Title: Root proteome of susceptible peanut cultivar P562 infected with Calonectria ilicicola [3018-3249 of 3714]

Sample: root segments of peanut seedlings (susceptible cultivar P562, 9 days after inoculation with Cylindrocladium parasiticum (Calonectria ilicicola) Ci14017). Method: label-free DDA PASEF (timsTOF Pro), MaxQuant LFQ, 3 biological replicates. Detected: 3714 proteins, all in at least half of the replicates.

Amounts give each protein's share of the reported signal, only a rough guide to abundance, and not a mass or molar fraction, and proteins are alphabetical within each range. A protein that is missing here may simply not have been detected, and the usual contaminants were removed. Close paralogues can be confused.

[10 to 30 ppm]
id	name
RYQ78888.1	coumaroyl-CoA:anthocyanidin 3-O-glucoside-6-O-coumaroyltransferase 1-like
RYQ79363.1	phytochrome B-like
RYQ79478.1	hypothetical protein Ahy_Scaffold6g108229 isoform A
RYQ79955.1	protein FMP32, mitochondrial
RYQ81026.1	regulator of nonsense transcripts 1 homolog
RYQ81069.1	vesicle-associated protein 2-1 isoform X1
RYQ81724.1	serine/threonine-protein phosphatase 7
RYQ82568.1	GDSL esterase/lipase At1g28610-like
RYQ82673.1	probable protein phosphatase 2C 10
RYQ86442.1	protein ABC transporter 1, mitochondrial
RYQ87045.1	monocopper oxidase-like protein SKS1
RYQ87760.1	glycylpeptide N-tetradecanoyltransferase 1
RYQ88563.1	membrane protein of ER body 1-like
RYQ91760.1	protein SIEVE ELEMENT OCCLUSION B-like
RYQ92806.1	aquaporin PIP2-2
RYQ93137.1	delta(3,5)-Delta(2,4)-dienoyl-CoA isomerase, peroxisomal-like
RYQ93140.1	phosphoglucan, water dikinase, chloroplastic
RYQ93177.1	plasminogen activator inhibitor 1 RNA-binding protein-like
RYQ93388.1	pentatricopeptide repeat-containing protein At3g59040
RYQ93867.1	RAN GTPase-activating protein 2
RYQ94045.1	tripeptidyl-peptidase 2-like
RYQ94380.1	E3 ubiquitin-protein ligase RGLG1 isoform X1
RYQ94417.1	ER membrane protein complex subunit 7 homolog
RYQ94676.1	nuclear pore complex protein NUP205
RYQ95196.1	MLP-like protein 34
RYQ96554.1	folate synthesis bifunctional protein, mitochondrial-like
RYQ96900.1	probable ADP-ribosylation factor GTPase-activating protein AGD5
RYQ97344.1	protein SRG1-like
RYQ97563.1	very-long-chain (3R)-3-hydroxyacyl-CoA dehydratase 2 isoform X2
RYQ97951.1	4-coumarate--CoA ligase-like 7
RYR00007.1	ferritin-4, chloroplastic-like
RYR00861.1	epidermal growth factor receptor substrate 15-like 1 isoform X1
RYR02348.1	WD repeat-containing protein 48 isoform X2
RYR02515.1	serine/threonine-protein phosphatase PP1 isozyme 3-like
RYR02917.1	TOM1-like protein 2
RYR03412.1	V-type proton ATPase subunit G-like
RYR05312.1	protein CREG1-like isoform X1
RYR05629.1	replication protein A 32 kDa subunit A-like
RYR05647.1	mevalonate kinase isoform X1
RYR05857.1	microtubule-associated protein futsch
RYR05928.1	probable small nuclear ribonucleoprotein G
RYR06045.1	far upstream element-binding protein 2
RYR06360.1	uncharacterized membrane protein At1g75140
RYR06473.1	polypyrimidine tract-binding protein homolog 3 isoform X1
RYR06924.1	extradiol ring-cleavage dioxygenase-like
RYR07461.1	peroxisomal fatty acid beta-oxidation multifunctional protein AIM1
RYR08309.1	phosphoribosylglycinamide formyltransferase, chloroplastic-like isoform X1
RYR08509.1	HIPL1 protein-like
RYR08794.1	HD domain-containing protein 2-like
RYR09722.1	metalloendoproteinase 2-MMP
RYR10211.1	protein CDI
RYR10966.1	cytochrome P450 71D8-like
RYR11995.1	50S ribosomal protein L4
RYR12681.1	huntingtin-interacting protein K
RYR14984.1	brefeldin A-inhibited guanine nucleotide-exchange protein 2-like
RYR15707.1	delta-1-pyrroline-5-carboxylate synthase-like isoform X2
RYR16413.1	tRNA wybutosine-synthesizing protein 4
RYR16440.1	subtilisin-like protease Glyma18g48580
RYR16900.1	geranylgeranyl transferase type-2 subunit beta-like
RYR17043.1	BAHD acyltransferase At5g47980-like
RYR17163.1	heterodimeric geranylgeranyl pyrophosphate synthase small subunit, chloroplastic
RYR17957.1	single-stranded DNA-binding protein WHY1, chloroplastic-like isoform X1
RYR18003.1	AMP deaminase-like
RYR19141.1	staphylococcal nuclease domain-containing protein 1
RYR21435.1	OPA3-like protein
RYR22605.1	putative amidase C869.01
RYR22946.1	probable fructokinase-4
RYR23463.1	probable Ufm1-specific protease
RYR25238.1	putative exosome complex component rrp40
RYR25250.1	ribokinase-like
RYR26085.1	serine carboxypeptidase-like 45
RYR27619.1	nardilysin-like
RYR28368.1	biogenesis of lysosome-related organelles complex 1 subunit 2-like
RYR28484.1	L-ascorbate oxidase homolog
RYR28915.1	expansin-like B1
RYR29830.1	elongation factor Tu, chloroplastic-like
RYR31746.1	mitochondrial import receptor subunit TOM5 homolog
RYR32215.1	serine/threonine-protein kinase SRK2E
RYR32562.1	DNA gyrase subunit A, chloroplastic/mitochondrial
RYR32979.1	malonyl-CoA:anthocyanidin 5-O-glucoside-6-O-malonyltransferase-like
RYR33014.1	UDP-glucose 6-dehydrogenase 1-like
RYR33043.1	purple acid phosphatase 23 isoform X1
RYR33088.1	KH domain-containing protein At4g18375-like
RYR33392.1	transcription elongation factor SPT4 homolog 2
RYR33536.1	protein PEROXIN-4
RYR33702.1	probable protein phosphatase 2C 60
RYR33929.1	26S proteasome non-ATPase regulatory subunit 12 homolog A-like
RYR34764.1	trafficking protein particle complex subunit 2-like
RYR35306.1	GDSL esterase/lipase At5g14450-like
RYR35639.1	soyasaponin III rhamnosyltransferase-like
RYR35688.1	LOW QUALITY PROTEIN: calmodulin-binding transcription activator 2-like
RYR35803.1	proline iminopeptidase
RYR36132.1	GDSL esterase/lipase At1g31550-like
RYR36469.1	ATPase ASNA1 homolog 2
RYR36755.1	plasminogen activator inhibitor 1 RNA-binding protein-like
RYR36840.1	centrosome-associated protein CEP250
RYR36844.1	probable protein phosphatase 2C 11
RYR37460.1	linoleate 9S-lipoxygenase 5, chloroplastic-like
RYR37575.1	serine/arginine-rich splicing factor RS40 isoform X1
RYR37604.1	pre-mRNA cleavage factor Im 25 kDa subunit 2
RYR37857.1	TP53-regulating kinase-like
RYR38019.1	haloacid dehalogenase-like hydrolase domain-containing protein At2g33255
RYR38090.1	heterogeneous nuclear ribonucleoprotein 1-like
RYR38499.1	ADP-ribosylation factor-like protein 5
RYR40728.1	VHS domain-containing protein At3g16270
RYR41723.1	scarecrow-like protein 1
RYR42146.1	phosphoglycerate mutase-like protein 1 isoform X1
RYR42453.1	PRA1 family protein F3-like
RYR42720.1	scarecrow-like protein 9
RYR43734.1	G-type lectin S-receptor-like serine/threonine-protein kinase At4g27290
RYR43898.1	probable protein phosphatase 2C 39
RYR43929.1	ABC transporter C family member 13 isoform X2
RYR44111.1	MLP-like protein 43 isoform X1
RYR44697.1	CBS domain-containing protein CBSCBSPB3-like isoform X1
RYR44784.1	LOW QUALITY PROTEIN: probable manganese-transporting ATPase PDR2
RYR44965.1	acetolactate synthase 3, chloroplastic-like
RYR45142.1	N-alpha-acetyltransferase 50
RYR45191.1	50S ribosomal protein L3-2, chloroplastic
RYR45416.1	endoglucanase 11-like
RYR45595.1	switch-associated protein 70
RYR45751.1	UBP1-associated protein 2B-like
RYR46458.1	ADP-ribosylation factor-like protein 8B
RYR46826.1	protein TIC110, chloroplastic-like
RYR47547.1	alcohol dehydrogenase-like 2
RYR48071.1	splicing factor 3A subunit 3
RYR48690.1	probable nucleoredoxin 2
RYR48773.1	1,4-alpha-glucan-branching enzyme 1, chloroplastic/amyloplastic-like
RYR49781.1	guanine nucleotide-binding protein subunit beta
RYR50328.1	glutathione S-transferase U19-like
RYR51595.1	probable LRR receptor-like serine/threonine-protein kinase RKF3
RYR51689.1	protein QUIRKY-like
RYR51873.1	U4/U6 small nuclear ribonucleoprotein PRP4-like protein
RYR51980.1	D-lactate dehydrogenase [cytochrome], mitochondrial
RYR52197.1	cytochrome c oxidase subunit 5C-like
RYR52434.1	pectinesterase-like
RYR52618.1	probable aldo-keto reductase 1 isoform X1
RYR52959.1	pleiotropic drug resistance protein 1-like isoform X1
RYR53557.1	cytochrome P450 98A2
RYR53610.1	signal recognition particle receptor subunit beta-like
RYR54237.1	momilactone A synthase-like
RYR55205.1	E3 ubiquitin-protein ligase KEG
RYR56009.1	abscisic stress-ripening protein 2-like
RYR57138.1	translation initiation factor IF-2 isoform X2
RYR57598.1	arginine--tRNA ligase, chloroplastic/mitochondrial-like
RYR57632.1	probable LRR receptor-like serine/threonine-protein kinase At4g29180 isoform X1
RYR59147.1	sugar transport protein 13
RYR59158.1	2-hydroxyisoflavanone dehydratase-like
RYR59986.1	ribulose bisphosphate carboxylase small chain 1, chloroplastic
RYR60129.1	ABC transporter B family member 6-like
RYR60485.1	UDP-glycosyltransferase 83A1-like
RYR60545.1	chorismate mutase 1, chloroplastic-like
RYR60624.1	aldose 1-epimerase-like
RYR60846.1	LOW QUALITY PROTEIN: acyl-coenzyme A thioesterase 9, mitochondrial
RYR60897.1	phospholipase A(1) LCAT3
RYR61324.1	phospholipase D beta 2-like
RYR62328.1	E3 ubiquitin-protein ligase PRT6
RYR62518.1	calcyclin-binding protein
RYR63438.1	pentatricopeptide repeat-containing protein At1g61870, mitochondrial
RYR63747.1	probable gluconokinase isoform X1
RYR63817.1	carnosine N-methyltransferase-like
RYR63886.1	exocyst complex component EXO84B
RYR64145.1	anthranilate synthase beta subunit 2, chloroplastic-like
RYR64240.1	1-Cys peroxiredoxin
RYR64635.1	ubiquitin-like domain-containing CTD phosphatase
RYR65228.1	nicotinamidase 1-like
RYR65265.1	probable rhamnogalacturonate lyase B isoform X3
RYR65471.1	mannose-1-phosphate guanylyltransferase 1
RYR65502.1	probable phosphoinositide phosphatase SAC9
RYR65624.1	non-classical arabinogalactan protein 31
RYR65892.1	dynamin-related protein 3A
RYR66746.1	intracellular protein transport protein USO1
RYR66841.1	pyruvate dehydrogenase (acetyl-transferring) kinase, mitochondrial
RYR66934.1	ribosome-binding ATPase YchF isoform X1
RYR67257.1	1,4-dihydroxy-2-naphthoyl-CoA thioesterase 1
RYR67605.1	vignain-like
RYR69008.1	traB domain-containing protein-like
RYR69420.1	DNA-directed RNA polymerases II, IV and V subunit 11-like
RYR69873.1	WD-40 repeat-containing protein MSI3
RYR70184.1	polyadenylate-binding protein RBP47B
RYR70450.1	4-coumarate--CoA ligase-like 7
RYR70486.1	serine carboxypeptidase-like 51
RYR70767.1	glutathione S-transferase APIC-like isoform X1
RYR71173.1	CCR4-NOT transcription complex subunit 11
RYR72295.1	autophagy-related protein 3
RYR72408.1	BAG family molecular chaperone regulator 4-like
RYR72654.1	protein DEFECTIVE IN EXINE FORMATION 1
RYR72952.1	zinc finger CCCH domain-containing protein 4-like
RYR74236.1	signal recognition particle 9 kDa protein
RYR74679.1	methionine adenosyltransferase 2 subunit beta
RYR75009.1	serine/arginine-rich splicing factor RS31-like isoform X2
RYR75637.1	histone deacetylase 5
RYR76453.1	AMSH-like ubiquitin thioesterase 3
RYR76455.1	iridoid synthase-like
RYR76653.1	putative clathrin assembly protein At2g25430
RYR77143.1	WD-40 repeat-containing protein MSI4 isoform X1
RYR77228.1	myosin-17-like
RYR77419.1	nucleobase-ascorbate transporter 6
RYR78012.1	elongation factor G-2, chloroplastic
RYR78357.1	tobamovirus multiplication protein 2A-like
RYR79384.1	bis(5-adenosyl)-triphosphatase-like isoform X1
RYR79385.1	bis(5-adenosyl)-triphosphatase-like
RYR79468.1	U-box domain-containing protein 4
RYR79759.1	cellulose synthase-like protein E1
RYR79910.1	alpha-1,3-mannosyl-glycoprotein 2-beta-N-acetylglucosaminyltransferase

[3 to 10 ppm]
id	name
RYQ78958.1	protein YIF1B-B-like
RYQ81108.1	cold shock domain-containing protein 3 isoform X2
RYQ81112.1	thiosulfate sulfurtransferase 18-like
RYR02038.1	LOW QUALITY PROTEIN: probable L-cysteine desulfhydrase, chloroplastic
RYR10264.1	4-coumarate--CoA ligase 2
RYR16513.1	trafficking protein particle complex subunit 2-like protein
RYR17015.1	nuclear pore complex protein NUP54
RYR18725.1	fructose-1,6-bisphosphatase, chloroplastic
RYR25480.1	glutathione S-transferase L3-like
RYR28976.1	ERAD-associated E3 ubiquitin-protein ligase HRD1B-like isoform X1
RYR29773.1	SNF1-related protein kinase regulatory subunit gamma-1-like
RYR29897.1	histone deacetylase 6 isoform X1
RYR30801.1	3-oxo-Delta(4,5)-steroid 5-beta-reductase-like
RYR40663.1	pre-mRNA-splicing factor SYF1
RYR41695.1	pathogen-related protein-like
RYR53619.1	histone-lysine N-methyltransferase, H3 lysine-9 specific SUVH1-like
RYR56245.1	membrane steroid-binding protein 2-like
RYR58858.1	dynamin-related protein 5A-like
RYR60389.1	UDP-arabinopyranose mutase 1-like
RYR60625.1	polyvinylalcohol dehydrogenase-like
RYR63623.1	multiple organellar RNA editing factor 1, mitochondrial-like isoform X1
RYR64413.1	glycine-rich RNA-binding protein RZ1A
RYR65609.1	auxin-repressed 12.5 kDa protein-like
RYR68342.1	phytohormone-binding protein-like
RYR69584.1	chalcone synthase
RYR70300.1	probable NOT transcription complex subunit VIP2 isoform X4
RYR75892.1	heme oxygenase 1, chloroplastic-like
RYR79550.1	asparagine synthetase [glutamine-hydrolyzing] 2-like